== Rattus norvegicus Slc7a13, Solute carrier family 7 member 13 [Q5RKI7] ==

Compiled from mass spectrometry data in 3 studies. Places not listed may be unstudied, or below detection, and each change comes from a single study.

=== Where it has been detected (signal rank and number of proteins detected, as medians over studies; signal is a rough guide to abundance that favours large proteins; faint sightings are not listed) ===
urine	no. 89 of 1900 (1 study)
kidney	no. 1500 of 6500 (2 studies, 1000 to 2000)
kidney tubules	no. 3900 of 5900 (1 study)

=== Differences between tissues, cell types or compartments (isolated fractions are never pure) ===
lung vs kidney — Rattus norvegicus — quantified only in kidney (n=4)
testis vs kidney — Rattus norvegicus — quantified only in kidney (n=4)